Title: Slc30a3, Probable proton-coupled zinc antiporter SLC30A3 in Mus musculus

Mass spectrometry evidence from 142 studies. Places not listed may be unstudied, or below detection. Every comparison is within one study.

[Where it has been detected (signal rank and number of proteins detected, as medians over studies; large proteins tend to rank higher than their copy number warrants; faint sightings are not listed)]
- germinal vesicle oocytes  #650 of 3800 (2 studies, 410 to 890)
- dentate gyrus  #820 of 4700 (1 study)
- mini-oocytes  #1000 of 6000 (1 study)
- cortex  #940 of 4200 (3 studies, 530 to 1300)
- medial prefrontal cortex  #730 of 2400 (1 study)
- full-grown oocytes  #980 of 3800 (2 studies, 780 to 1200)
- MII oocytes  #1200 of 5200 (3 studies, 770 to 2100)
- cerebral cortex  #1200 of 5000 (13 studies, middle half 910 to 1600)
- corpus callosum  #1200 of 5100 (2 studies, 1100 to 1300)
- oocytes  #910 of 2800 (4 studies, 800 to 1200)
- nucleus accumbens  #1300 of 5400 (1 study)
- late 2-cell embryo  #1400 of 5200 (2 studies, 740 to 2000)
- striatum  #1400 of 5100 (7 studies, 740 to 3500)
- frontal cortex  #1100 of 2800 (2 studies, 790 to 1300)
- forebrain excitatory neurons  #1400 of 4700 (1 study)
- brain  #1500 of 5100 (39 studies, middle half 1100 to 2200)
- 4-cell embryo  #960 of 2000 (3 studies, 880 to 2200)
- prefrontal cortex  #1600 of 5600 (4 studies, 1200 to 2300)
- late 1-cell embryo  #1500 of 5200 (2 studies, 930 to 2100)
- 2-cell embryo  #930 of 1800 (2 studies, 840 to 1000)
- hippocampus  #1400 of 4400 (37 studies, middle half 1100 to 1800)
- hippocampal CA pyramidal cell layer  #1400 of 3800 (1 study)
- midbrain  #1600 of 5100 (1 study)
- metaphase II oocytes  #930 of 1600 (1 study)
- 1-cell embryo  #1100 of 2000 (2 studies, 870 to 1300)
- spinal cord  #1900 of 5400 (2 studies)
- dentate gyrus granule cell layer  #1800 of 3700 (1 study)
- mixed forebrain culture  #1900 of 3300 (1 study)
- 8-cell embryo  #1600 of 2400 (3 studies, 980 to 2700)
- olfactory bulb  #2000 of 3600 (1 study)
- primary neurons  #3300 of 9200 (1 study)
- morula  #2300 of 4300 (2 studies, 920 to 3600)
- circle of Willis  #2200 of 4000 (1 study)
- hypothalamus  #3400 of 6700 (4 studies, 2400 to 3600)
- cerebellum  #3500 of 6000 (1 study)
- hippocampal graft (Homo sapiens with Mus musculus)  #4100 of 7600 (1 study)
- MH22a cells  #4000 of 6300 (1 study)
- thalamus  #4800 of 8800 (1 study)
- cortical neurons  #5200 of 8600 (1 study)
- forebrain  #5000 of 7600 (1 study)

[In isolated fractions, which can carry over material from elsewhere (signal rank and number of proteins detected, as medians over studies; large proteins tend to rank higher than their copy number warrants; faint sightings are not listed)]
- brain, extracellular vesicles  #210 of 2500 (2 studies, 100 to 320)
- cerebral cortex, synaptosomes  #630 of 8100 (1 study)
- hippocampus, synaptosomes  #870 of 5000 (3 studies, 860 to 1000)
- frontal cortex, synaptosomes  #710 of 2800 (1 study)
- striatum, synaptosomes  #1200 of 7800 (1 study)
- hippocampus, cytosol  #1200 of 7800 (1 study)
- striatum synaptosomes, synaptosomes  #700 of 2500 (1 study)
- brain, synaptoneurosomes  #1100 of 4300 (1 study)
- cerebral cortex, cytosol  #1500 of 8200 (1 study)
- cerebral cortex, synaptoneurosomes  #2100 of 8600 (1 study)

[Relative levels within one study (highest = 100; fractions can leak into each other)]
- brain 100, kidney 22, liver 20
- late 2-cell embryo 100, late 1-cell embryo 99, MII oocytes 93, 4-cell embryo 92, down to blastocyst 20
- cerebral cortex 100, hippocampus 54, cerebellum 14
- brain 100, liver 12, kidney 11
- brain 100
- dorsal spinal cord 100

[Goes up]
- 4 weeks vs 1 week of age, in brain of C57BL/6J mice: 7.4-fold (n=9)
- tirapazamine-resistant subline (kept in 5 µM tirapazamine) vs parental line, in mouse MH22a hepatoma cells: 1.6-fold (n=3)
- APP NL-G-F knock-in vs wild type, 12 months old, in CD11b-positive microglia isolated from cerebrum of mice: 1.8-fold (n=3)
- postnatal day 5 vs day 2, in oocytes isolated from mouse ovaries: 10-fold (n=6)
- postnatal day 10 vs day 5, in oocytes isolated from mouse ovaries: 1.7-fold (n=6)

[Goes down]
- blastocyst vs full-grown oocyte, in blastocysts from C57BL/6J female x PWK/PhJ male mice, cultured in vitro from 8-cell embryos vs full-grown oocytes of C57BL/6J female mice: quantified only in Full-grown oocyte (n=2)
- CMTR1 conditional knockout (Emx1-Cre) vs wild type, in hippocampus of 10-week-old male mice: 1.4-fold (n=4)
- glutamatergic neuron-specific Fbxo7 knockout vs wild type, in synaptic membrane fraction from striatum of mice: 2.1-fold (n=3)

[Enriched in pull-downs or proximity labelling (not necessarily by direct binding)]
- astrocyte TurboID endfoot pull-down vs tdTomato control pull-down, both PBS-injected, in streptavidin pull-downs of biotinylated proteins from isolated cortical blood vessels of adult mice with astrocyte-specific AAV expression: 2.3-fold (n=3)
- astrocyte TurboID endfoot pull-down vs tdTomato control pull-down, both LPS-injected, in streptavidin pull-downs of biotinylated proteins from isolated cortical blood vessels of adult mice with astrocyte-specific AAV expression: 2.8-fold (n=3)
- anti-α1 IP vs anti-Gria2/3 control IP, in immunoprecipitates from mouse hippocampus extract: 3.8-fold (n=4)
- anti-α1 IP vs anti-Gria2/3 control IP, in immunoprecipitates from mouse olfactory bulb extract: 4.1-fold (n=4)

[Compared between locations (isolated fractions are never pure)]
- isolated brain endothelial cells vs full brain tissue, in Mus musculus: quantified only in Full brain (n=4)
- dorsal spinal cord vs dorsal root ganglia, in Mus musculus: quantified only in Spinal cord (n=6)
- hippocampus vs cerebral cortex, in Mus musculus: 1.6-fold lower (n=16)
- kidney vs brain, in Mus musculus: 4.5-fold lower (n=2)
- kidney vs brain, in Mus musculus: 9.5-fold lower (n=2)
- liver vs brain, in Mus musculus: 5.1-fold lower (n=2)
- liver vs brain, in Mus musculus: 8.3-fold lower (n=2)

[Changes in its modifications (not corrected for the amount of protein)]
- S38 phosphorylation (P97441): high KCl (56 mM, 5 min) vs low KCl (5.6 mM, 5 min), in cultured hippocampal neurons from mouse embryos (DIV21): 2.1-fold higher (n=4)